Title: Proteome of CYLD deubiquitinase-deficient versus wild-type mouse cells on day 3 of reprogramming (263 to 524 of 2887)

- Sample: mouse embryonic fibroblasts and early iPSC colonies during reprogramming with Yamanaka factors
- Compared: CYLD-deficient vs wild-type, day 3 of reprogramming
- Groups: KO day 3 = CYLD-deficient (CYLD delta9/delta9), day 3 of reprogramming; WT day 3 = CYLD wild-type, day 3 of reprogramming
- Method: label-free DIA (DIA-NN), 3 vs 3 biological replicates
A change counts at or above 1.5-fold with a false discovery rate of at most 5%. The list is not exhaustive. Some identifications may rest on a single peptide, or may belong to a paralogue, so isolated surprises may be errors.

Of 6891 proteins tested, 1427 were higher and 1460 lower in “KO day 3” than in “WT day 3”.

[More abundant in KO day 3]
gene_name,protein_id,protein_name,factor,q
Col18a1,P39061,Collagen alpha-1(XVIII) chain,3x,0.0007
Nme4,Q9WV84,"Nucleoside diphosphate kinase, mitochondrial",3x,0.0003
Mmp2,P33434,72 kDa type IV collagenase,3x,0.03
Cstf2,Q8BIQ5,Cleavage stimulation factor subunit 2,3x,0.0003
Nefh/Vim/Des,P19246,Neurofilament heavy polypeptide,3x,0.0006
B2m,P01887,Beta-2-microglobulin,3x,0.0001
Manba,Q8K2I4,Beta-mannosidase,3x,0.004
Gns,Q8BFR4,N-acetylglucosamine-6-sulfatase,3x,0.0003
Pon3,Q62087,Serum paraoxonase/lactonase 3,3x,0.005
Lamp2,P17047,Lysosome-associated membrane glycoprotein 2,3x,0.0002
Pc,Q05920,"Pyruvate carboxylase, mitochondrial",3x,0.004
Ndufa1,O35683,NADH dehydrogenase [ubiquinone] 1 alpha subcomplex subunit 1,3x,0.0004
Mfge8,P21956,Lactadherin,3x,0.0002
Steap1,Q9CWR7,STEAP1 protein,3x,0.003
H2-L,P01897,"H-2 class I histocompatibility antigen, L-D alpha chain",3x,0.0002
Aldh1l2,Q8K009,Mitochondrial 10-formyltetrahydrofolate dehydrogenase,3x,0.008
Prnp,P04925,Major prion protein,3x,0.006
Slit3,Q9WVB4,Slit homolog 3 protein,3x,0.02
Atpsckmt,Q9D1Z3,ATP synthase subunit C lysine N-methyltransferase,3x,0.007
Pptc7,Q6NVE9,Protein phosphatase PTC7 homolog,2.9x,0.002
Col8a1,Q00780,Collagen alpha-1(VIII) chain,2.9x,0.008
Cnn1,Q08091,Calponin-1,2.9x,0.0002
B4galnt1,Q09200,"Beta-1,4 N-acetylgalactosaminyltransferase 1",2.9x,0.0004
Npnt,Q91V88,Nephronectin,2.9x,0.001
Sorcs2,Q9EPR5,VPS10 domain-containing receptor SorCS2,2.9x,0.005
Hmox1,P14901,Heme oxygenase 1,2.9x,0.0002
Tgfbi,P82198,Transforming growth factor-beta-induced protein ig-h3,2.9x,0.003
Tspan2,Q922J6,Tetraspanin-2,2.9x,0.004
Hdhd3,Q9CYW4,Haloacid dehalogenase-like hydrolase domain-containing protein 3,2.9x,0.006
Golm1,Q91XA2,Golgi membrane protein 1,2.9x,0.0004
Syngr2,O55101,Synaptogyrin-2,2.9x,0.005
Pttg1ip,Q8R143,Pituitary tumor-transforming gene 1 protein-interacting protein,2.9x,0.0002
Tmem109,Q3UBX0,Voltage-gated monoatomic cation channel TMEM109,2.8x,0.0002
Ginm1,Q91WR6,Glycoprotein integral membrane protein 1,2.8x,0.002
Slc44a2,Q8BY89,Choline transporter-like protein 2,2.8x,0.0004
Notch2,O35516,Neurogenic locus notch homolog protein 2,2.8x,0.0002
Timp3,P39876,Metalloproteinase inhibitor 3,2.8x,0.0002
Ndufb10,Q9DCS9,NADH dehydrogenase [ubiquinone] 1 beta subcomplex subunit 10,2.8x,0.0007
Cyb5b,Q9CQX2,Cytochrome b5 type B,2.8x,0.0002
Pex14,Q9R0A0,Peroxisomal membrane protein PEX14,2.8x,0.0005
Rab8b,P61028,Ras-related protein Rab-8B,2.8x,0.0004
Wtap,Q9ER69,Pre-mRNA-splicing regulator WTAP,2.8x,0.001
Ndufb4,Q9CQC7,NADH dehydrogenase [ubiquinone] 1 beta subcomplex subunit 4,2.8x,0.0002
Ikbip,Q9DBZ1,Inhibitor of nuclear factor kappa-B kinase-interacting protein,2.8x,0.001
Slc25a1,Q8JZU2,"Tricarboxylate transport protein, mitochondrial",2.8x,0.0002
Mtnd4,P03911,NADH-ubiquinone oxidoreductase chain 4,2.8x,0.0004
Mterf2,Q8BKY8,"Transcription termination factor 2, mitochondrial",2.8x,0.003
Abcc3/Abcc1,B2RX12,ATP-binding cassette sub-family C member 3,2.7x,0.002
Lox,P28301,Protein-lysine 6-oxidase,2.7x,0.002
Ier3ip1,Q9CR20,Immediate early response 3-interacting protein 1,2.7x,0.0002
Dcn,P28654,Decorin,2.7x,0.004
Wnt5a,P22725,Protein Wnt-5a,2.7x,0.0004
Cdyl2,Q9D5D8,Chromodomain Y-like protein 2,2.7x,0.02
Sccpdh,Q8R127,Saccharopine dehydrogenase-like oxidoreductase,2.7x,0.0002
Man2a2,Q8BRK9,Alpha-mannosidase 2x,2.7x,0.009
Plgrkt,Q9D3P8,Plasminogen receptor (KT),2.7x,0.001
Cdh13,Q9WTR5,Cadherin-13,2.7x,0.001
Rnf213,E9Q555,E3 ubiquitin-protein ligase RNF213,2.7x,0.0009
Itgb6,Q9Z0T9,Integrin beta-6,2.7x,0.0005
Pomt2,Q8BGQ4,Protein O-mannosyl-transferase 2,2.7x,0.005
Txndc15,Q6P6J9,Thioredoxin domain-containing protein 15,2.7x,0.002
Sdhd,Q9CXV1,"Succinate dehydrogenase [ubiquinone] cytochrome b small subunit, mitochondrial",2.7x,0.02
Ssr2,Q9CPW5,Translocon-associated protein subunit beta,2.7x,0.02
Lrp1,Q91ZX7,Prolow-density lipoprotein receptor-related protein 1,2.7x,0.002
C1qtnf1,Q9QXP7,Complement C1q tumor necrosis factor-related protein 1,2.7x,0.03
Ncam1,P13595,Neural cell adhesion molecule 1,2.6x,0.0007
Nectin2,P32507,Nectin-2,2.6x,0.0007
Tspan6,O70401,Tetraspanin-6,2.6x,0.0002
Ltbr,P50284,Tumor necrosis factor receptor superfamily member 3,2.6x,0.03
Chchd6,Q91VN4,MICOS complex subunit Mic25,2.6x,0.0005
Ndufa3,Q9CQ91,NADH dehydrogenase [ubiquinone] 1 alpha subcomplex subunit 3,2.6x,0.03
Coa3,Q9D2R6,"Cytochrome c oxidase assembly factor 3 homolog, mitochondrial",2.6x,0.0009
Soat1,Q61263,Sterol O-acyltransferase 1,2.6x,0.0002
Tmlhe,Q91ZE0,"Trimethyllysine dioxygenase, mitochondrial",2.6x,0.0003
Cd82,P40237,CD82 antigen,2.6x,0.0008
Tgoln1,Q62313,Trans-Golgi network integral membrane protein 1,2.6x,0.006
Pcolce,Q61398,Procollagen C-endopeptidase enhancer 1,2.6x,0.0004
Ethe1,Q9DCM0,"Persulfide dioxygenase ETHE1, mitochondrial",2.6x,0.0002
Wfs1,P56695,Wolframin,2.6x,0.001
Ndufab1,Q9CR21,"Acyl carrier protein, mitochondrial",2.6x,0.006
Med30,Q9CQI9,Mediator of RNA polymerase II transcription subunit 30,2.6x,0.006
Osmr,O70458,Oncostatin-M-specific receptor subunit beta,2.6x,0.006
Rcn1,Q05186,Reticulocalbin-1,2.6x,0.001
Thbs2,Q03350,Thrombospondin-2,2.6x,0.01
Col12a1,Q60847,Collagen alpha-1(XII) chain,2.6x,0.002
Lpcat4,Q6NVG1,Lysophospholipid acyltransferase LPCAT4,2.6x,0.004
Col3a1,P08121,Collagen alpha-1(III) chain,2.6x,0.007
Cox6b1,P56391,Cytochrome c oxidase subunit 6B1,2.6x,0.0002
Atp5f1d,Q9D3D9,"ATP synthase F(1) complex subunit delta, mitochondrial",2.5x,0.0005
Vcam1,P29533,Vascular cell adhesion protein 1,2.5x,0.009
Hmgn5,Q9JL35,High mobility group nucleosome-binding domain-containing protein 5,2.5x,0.02
Surf4,Q64310,Surfeit locus protein 4,2.5x,0.0002
Actg2/Acta1,P63268,"Actin, gamma-enteric smooth muscle",2.5x,0.0005
Ndufb1,P0DN34,NADH dehydrogenase [ubiquinone] 1 beta subcomplex subunit 1,2.5x,0.0005
Kdelr1/Kdelr2,Q99JH8,ER lumen protein-retaining receptor 1,2.5x,0.003
Ptn,P63089,Pleiotrophin,2.5x,0.03
Lama1,P19137,Laminin subunit alpha-1,2.5x,0.0002
Bak1,O08734,Bcl-2 homologous antagonist/killer,2.5x,0.0008
Ccn1,P18406,CCN family member 1,2.5x,0.0005
Fosl2,P47930,Fos-related antigen 2,2.5x,0.0009
S1pr2,P52592,Sphingosine 1-phosphate receptor 2,2.5x,0.004
Agrn,A2ASQ1,Agrin,2.5x,0.001
Acadsb,Q9DBL1,"Short/branched chain specific acyl-CoA dehydrogenase, mitochondrial",2.5x,0.0003
Qsox1,Q8BND5,Sulfhydryl oxidase 1,2.5x,0.004
Tmem70,Q921N7,"Transmembrane protein 70, mitochondrial",2.5x,0.0009
Pros1,Q08761,Vitamin K-dependent protein S,2.5x,0.01
Ndufa12,Q7TMF3,NADH dehydrogenase [ubiquinone] 1 alpha subcomplex subunit 12,2.5x,0.0002
Poln,Q7TQ07,DNA polymerase nu,2.5x,0.002
Sun2,Q8BJS4,SUN domain-containing protein 2,2.5x,0.0001
Card19,Q9D1I2,Caspase recruitment domain-containing protein 19,2.5x,0.009
Ca12,Q8CI85,Carbonic anhydrase 12,2.5x,0.002
Psap,Q61207,Prosaposin,2.5x,0.001
Ly75,Q60767,Lymphocyte antigen 75,2.5x,0.0002
Prss35,Q8C0F9,Inactive serine protease 35,2.5x,0.002
Hs2st1,Q8R3H7,Heparan sulfate 2-O-sulfotransferase 1,2.5x,0.0005
Dpp7,Q9ET22,Dipeptidyl peptidase 2,2.5x,0.0003
Pgrmc1,O55022,Membrane-associated progesterone receptor component 1,2.5x,0.0007
Hpcal1,P62748,Hippocalcin-like protein 1,2.5x,0.007
Mmp14,P53690,Matrix metalloproteinase-14,2.5x,0.0005
Macroh2a2/Macroh2a1,Q8CCK0,Core histone macro-H2A.2,2.5x,0.0002
Abca1,P41233,Phospholipid-transporting ATPase ABCA1,2.5x,0.01
Ecm1,Q61508,Extracellular matrix protein 1,2.5x,0.0005
Atraid,Q6PGD0,All-trans retinoic acid-induced differentiation factor,2.5x,0.04
Gla,P51569,Alpha-galactosidase A,2.5x,0.001
Man2b2,O54782,Epididymis-specific alpha-mannosidase,2.4x,0.0003
Plaur,P35456,Urokinase plasminogen activator surface receptor,2.4x,0.0003
Ephb2,P54763,Ephrin type-B receptor 2,2.4x,0.002
Atp5mj,P56379,"ATP synthase F(0) complex subunit j, mitochondrial",2.4x,0.0008
Itgav,P43406,Integrin alpha-V,2.4x,0.0002
Ormdl3,Q9CPZ6,ORM1-like protein 3,2.4x,0.001
Rtn3,Q9ES97,Reticulon-3,2.4x,0.0003

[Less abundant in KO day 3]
gene,protein_id,protein,factor,q
Dxo,O70348,Decapping and exoribonuclease protein,3.1x,0.006
Wdr35,Q8BND3,WD repeat-containing protein 35,3.1x,0.003
Map3k7,Q62073,Mitogen-activated protein kinase kinase kinase 7,3.1x,0.0003
Ube2e3/Ube2e2,P52483,Ubiquitin-conjugating enzyme E2 E3,3.1x,0.001
Nme1/Nme2,P15532,Nucleoside diphosphate kinase A,3.1x,0.0002
Eif4h,Q9WUK2,Eukaryotic translation initiation factor 4H,3.1x,0.0002
Sod1,P08228,Superoxide dismutase [Cu-Zn],3.1x,0.0004
Pimreg,Q8BFY7,Protein PIMREG,3.1x,0.008
Fdps,Q920E5,Farnesyl pyrophosphate synthase,3.1x,0.0004
Cks1b,P61025,Cyclin-dependent kinases regulatory subunit 1,3.1x,0.0007
Zpr1,Q62384,Zinc finger protein ZPR1,3.1x,0.0009
Park7,Q99LX0,Parkinson disease protein 7 homolog,3.1x,0.0001
Dnmbp,Q6TXD4,Dynamin-binding protein,3.1x,0.004
Gdi1/Gdi2,P50396,Rab GDP dissociation inhibitor alpha,3x,7e-05
Szrd1,Q6NXN1,SUZ RNA-binding domain-containing,3x,0.003
Ggct,Q9D7X8,Gamma-glutamylcyclotransferase,3x,0.0002
Fam117b,Q3U3E2,Protein FAM117B,3x,0.0003
Ube2g1,P62254,Ubiquitin-conjugating enzyme E2 G1,3x,0.003
Gga3,Q8BMI3,ADP-ribosylation factor-binding protein GGA3,3x,0.003
Arpin,Q9D0A3,Arpin,3x,0.009
Trmt5,Q9D0C4,tRNA (guanine(37)-N(1))-methyltransferase,3x,0.0002
Ireb2,Q811J3,Iron-responsive element-binding protein 2,3x,0.04
R3hdm2,Q80TM6,R3H domain-containing protein 2,3x,0.002
Hmbs,P22907,Porphobilinogen deaminase,3x,0.0002
Arl2bp,Q9D385,ADP-ribosylation factor-like protein 2-binding protein,3x,0.0004
Adss2,P46664,Adenylosuccinate synthetase isozyme 2,3x,0.0002
Rassf2,Q8BMS9,Ras association domain-containing protein 2,3x,0.0002
Pus3,Q9JI38,tRNA pseudouridine(38/39) synthase,3x,0.004
Arhgdia,Q99PT1,Rho GDP-dissociation inhibitor 1,3x,0.0001
Hint1,P70349,Adenosine 5'-monophosphoramidase HINT1,3x,0.0003
Psmg2,Q9EST4,Proteasome assembly chaperone 2,3x,0.0003
Rnaseh2c,Q9CQ18,Ribonuclease H2 subunit C,3x,0.0003
Nubp1,Q9R060,Cytosolic Fe-S cluster assembly factor NUBP1,3x,0.001
Atg16l1,Q8C0J2,Autophagy-related protein 16-1,3x,0.0005
Pin4,Q9CWW6,Peptidyl-prolyl cis-trans isomerase NIMA-interacting 4,3x,0.0005
Inpp5b,Q8K337,"Type II inositol 1,4,5-trisphosphate 5-phosphatase",2.9x,0.007
Fntb,Q8K2I1,Protein farnesyltransferase subunit beta,2.9x,0.002
Cstb,Q62426,Cystatin-B,2.9x,0.0002
Gsta4,P24472,Glutathione S-transferase A4,2.9x,0.0007
Q3TQI7,Q3TQI7,Splicing factor C9orf78 homolog,2.9x,0.0007
Serf2,P84102,Small EDRK-rich factor 2,2.9x,0.0004
Ube2l3,P68037,Ubiquitin-conjugating enzyme E2 L3,2.9x,0.0001
Itpa,Q9D892,Inosine triphosphate pyrophosphatase,2.9x,0.0002
Dck,P43346,Deoxycytidine kinase,2.9x,0.0008
Pgp,Q8CHP8,Glycerol-3-phosphate phosphatase,2.9x,0.0003
Tsen2,Q6P7W5,tRNA-splicing endonuclease subunit Sen2,2.9x,0.002
Lage3,Q9CR70,EKC/KEOPS complex subunit Lage3,2.9x,0.0003
Urah,Q9CRB3,5-hydroxyisourate hydrolase,2.9x,0.02
Zmiz2,Q8CIE2,Zinc finger MIZ domain-containing protein 2,2.9x,0.007
Q9D2X8,Q9D2X8,Uncharacterized protein C8orf76 homolog,2.9x,0.01
Got1,P05201,"Aspartate aminotransferase, cytoplasmic",2.9x,0.0003
Habp4,Q9JKS5,Intracellular hyaluronan-binding protein 4,2.9x,0.02
Pgm2,Q7TSV4,Phosphopentomutase,2.9x,0.0001
Ppia,P17742,Peptidyl-prolyl cis-trans isomerase A,2.9x,0.0004
Ptpa,P58389,Serine/threonine-protein phosphatase 2A activator,2.9x,0.0001
Hdac4,Q6NZM9,Histone deacetylase 4,2.9x,0.002
Zfand6,Q9DCH6,AN1-type zinc finger protein 6,2.9x,0.002
Dctd,Q8K2D6,Deoxycytidylate deaminase,2.9x,0.0004
Ccdc14,Q8K2J4,Coiled-coil domain-containing protein 14,2.9x,0.02
Tmsb4x,P20065,Thymosin beta-4,2.8x,0.01
Pitpnb,P53811,Phosphatidylinositol transfer protein beta isoform,2.8x,0.0001
Crip2,Q9DCT8,Cysteine-rich protein 2,2.8x,0.0003
Eif5a/Eif5a2,P63242,Eukaryotic translation initiation factor 5A-1,2.8x,0.001
Dctpp1,Q9QY93,dCTP pyrophosphatase 1,2.8x,0.006
Larp1b,F6U5V1,La ribonucleoprotein 1B,2.8x,0.0002
Mettl23,A2AA28,Histone-arginine methyltransferase METTL23,2.8x,0.03
Rpusd2,Q149F1,Pseudouridylate synthase RPUSD2,2.8x,0.0002
Snx15,Q91WE1,Sorting nexin-15,2.8x,0.002
Ppp1r14b,Q62084,Protein phosphatase 1 regulatory subunit 14B,2.8x,0.006
Ifrd1,P19182,Interferon-related developmental regulator 1,2.8x,0.0004
Pfas,Q5SUR0,Phosphoribosylformylglycinamidine synthase,2.8x,0.0002
Ufc1,Q9CR09,Ubiquitin-fold modifier-conjugating enzyme 1,2.8x,0.0002
Plek2,Q9WV52,Pleckstrin-2,2.8x,0.002
Dnph1,Q80VJ3,5-hydroxymethyl-dUMP N-hydrolase,2.8x,0.0002
Eno1,P17182,Alpha-enolase,2.8x,0.002
Cobl,Q5NBX1,Protein cordon-bleu,2.8x,0.05
Atg3,Q9CPX6,Ubiquitin-like-conjugating enzyme ATG3,2.8x,0.02
Stmn2,P55821,Stathmin-2,2.7x,0.004
Ndrg2,Q9QYG0,Protein NDRG2,2.7x,0.01
Cyrib,Q921M7,CYFIP-related Rac1 interactor B,2.7x,0.004
Dennd2a,Q8C4S8,DENN domain-containing protein 2A,2.7x,0.004
Alad,P10518,Delta-aminolevulinic acid dehydratase,2.7x,0.0004
Mindy3,Q9CV28,Ubiquitin carboxyl-terminal hydrolase MINDY-3,2.7x,0.0002
Hmgb1,P63158,High mobility group protein B1,2.7x,0.0001
Eif4ebp1,Q60876,Eukaryotic translation initiation factor 4E-binding protein 1,2.7x,0.005
Acat2,Q8CAY6,"Acetyl-CoA acetyltransferase, cytosolic",2.7x,0.0006
Psat1,Q99K85,Phosphoserine aminotransferase,2.7x,0.0004
Mif,P34884,Macrophage migration inhibitory factor,2.7x,0.02
Ppat,Q8CIH9,Amidophosphoribosyltransferase,2.7x,0.0002
Cacybp,Q9CXW3,Calcyclin-binding protein,2.7x,0.0002
Dnajc9,Q91WN1,DnaJ homolog subfamily C member 9,2.7x,0.0002
Aagab,Q8R2R3,Alpha- and gamma-adaptin-binding protein p34,2.7x,0.0007
Fkbp1a,P26883,Peptidyl-prolyl cis-trans isomerase FKBP1A,2.7x,0.0001
Cbl,P22682,E3 ubiquitin-protein ligase CBL,2.7x,0.0002
Dcun1d2/Dcun1d1,Q8BZJ7,DCN1-like protein 2,2.7x,0.001
Prmt7,Q922X9,Protein arginine N-methyltransferase 7,2.7x,0.0002
Nampt,Q99KQ4,Nicotinamide phosphoribosyltransferase,2.7x,0.0001
Rapgef6,Q5NCJ1,Rap guanine nucleotide exchange factor (GEF) 6,2.7x,0.002
Bpnt1,Q9Z0S1,"3'(2'),5'-bisphosphate nucleotidase 1",2.7x,0.0007
Adsl,P54822,Adenylosuccinate lyase,2.6x,0.0002
Pir,Q9D711,Pirin,2.6x,0.001
Prdx1,P35700,Peroxiredoxin-1,2.6x,0.0006
Gpi,P06745,Glucose-6-phosphate isomerase,2.6x,0.0002
Acyp2,P56375,Acylphosphatase-2,2.6x,0.0008
Cth,Q8VCN5,Cystathionine gamma-lyase,2.6x,0.002
Rpl39,P62892,Large ribosomal subunit protein eL39,2.6x,0.0002
Prune1,Q8BIW1,Exopolyphosphatase PRUNE1,2.6x,0.0002
Pgd,Q9DCD0,"6-phosphogluconate dehydrogenase, decarboxylating",2.6x,0.0002
Dpp3,Q99KK7,Dipeptidyl peptidase 3,2.6x,0.0002
Vcpkmt,Q8C436,Protein N-lysine methyltransferase METTL21D,2.6x,0.002
Ppp5c,Q60676,Serine/threonine-protein phosphatase 5,2.6x,0.0003
Mpi,Q924M7,Mannose-6-phosphate isomerase,2.6x,0.0005
Gga1,Q8R0H9,ADP-ribosylation factor-binding protein GGA1,2.6x,0.002
Fra10ac1,Q8BP78,Protein FRA10AC1 homolog,2.6x,0.003
Carnmt1,Q80UY1,Carnosine N-methyltransferase,2.6x,0.0002
Aarsd1,Q3THG9,Alanyl-tRNA editing protein Aarsd1,2.6x,0.0002
Tbc1d4,Q8BYJ6,TBC1 domain family member 4,2.6x,0.001
Cnot8,Q9D8X5,CCR4-NOT transcription complex subunit 8,2.6x,0.002
Ccdc43,Q9CR29,Coiled-coil domain-containing protein 43,2.6x,0.01
Q9CQ90,Q9CQ90,Uncharacterized protein C9orf85 homolog,2.6x,0.0005
Pithd1,Q8BWR2,PITH domain-containing protein 1,2.6x,0.0008
Tpt1,P63028,Translationally-controlled tumor protein,2.6x,0.0004
Gdi2,Q61598,Rab GDP dissociation inhibitor beta,2.6x,0.0001
Asns,Q61024,Asparagine synthetase [glutamine-hydrolyzing],2.6x,0.0001
Mif4gd,Q3UBZ5,MIF4G domain-containing protein,2.6x,0.009
Necap1,Q9CR95,Adaptin ear-binding coat-associated protein 1,2.6x,0.0004
Dcps,Q9DAR7,m7GpppX diphosphatase,2.6x,0.0001
Llgl2,Q3TJ91,LLGL scribble cell polarity complex component 2,2.6x,0.02
Trps1,Q925H1,Zinc finger transcription factor Trps1,2.6x,0.02
Mrtfb,P59759,Myocardin-related transcription factor B,2.6x,0.0002
Prdm15,E9Q8T2,PR domain zinc finger protein 15,2.6x,0.004